Title: LOC100527579 (Ubiquitin-like domain-containing protein), Glycine max [C6T4R9]

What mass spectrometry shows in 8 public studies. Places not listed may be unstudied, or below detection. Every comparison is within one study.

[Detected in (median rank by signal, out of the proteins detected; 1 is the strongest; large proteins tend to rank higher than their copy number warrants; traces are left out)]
- alternative protein food; #51 of 4300 (1 study)
- seed; #78 of 3500 (1 study)
- root; #100 of 5500 (1 study)
- radicle; #170 of 3100 (1 study)
- leaf; #180 of 1800 (4 studies, 110 to 1200)
- leaf (Glycine max with Tetranychus urticae); #170 of 840 (1 study)

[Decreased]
- first trifoliate leaves of soybean (Williams 82) seedlings grown hydroponically; low phosphate vs high phosphate: 1.6× (n=3)